## Chlamydomonas reinhardtii CHLRE_02g090850v5 Clp R domain-containing protein

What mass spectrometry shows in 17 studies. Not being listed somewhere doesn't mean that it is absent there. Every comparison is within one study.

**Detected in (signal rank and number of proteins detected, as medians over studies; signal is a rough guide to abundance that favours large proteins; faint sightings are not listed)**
cultured cells — rank 420 of 2400 (14 studies, middle half 330 to 730)

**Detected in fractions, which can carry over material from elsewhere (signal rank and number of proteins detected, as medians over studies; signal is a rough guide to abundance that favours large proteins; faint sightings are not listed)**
cultured cells, membranes — rank 210 of 1800 (1 study)
cultured cells, thylakoids — rank 410 of 2200 (1 study)

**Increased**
Chlamydomonas reinhardtii CC-4349 cells grown photoautotrophically; CP12 deletion vs wild type, at high CO2: 1.7-fold (n=6)

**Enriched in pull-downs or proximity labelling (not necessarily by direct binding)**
anti-HA pull-downs of plastid ribosomes (uL5c-HA) from Chlamydomonas reinhardtii CC-1690 cells vs anti-HA pull-downs from Chlamydomonas reinhardtii CC-1690 cells without HA-tagged protein; uL5c-HA pull-down vs untagged control, both at 25 °C: 26-fold (n=3)
anti-HA pull-downs of plastid ribosomes (uL5c-HA) from Chlamydomonas reinhardtii CC-1690 cells vs anti-HA pull-downs from Chlamydomonas reinhardtii CC-1690 cells without HA-tagged protein; uL5c-HA pull-down vs untagged control, both after 15 min at 40 °C: 12-fold (n=3)
anti-HA pull-downs of plastid ribosomes (uL5c-HA) from Chlamydomonas reinhardtii CC-1690 cells vs anti-HA pull-downs from Chlamydomonas reinhardtii CC-1690 cells without HA-tagged protein; uL5c-HA pull-down vs untagged control, both after 180 min at 40 °C: 19-fold (n=3)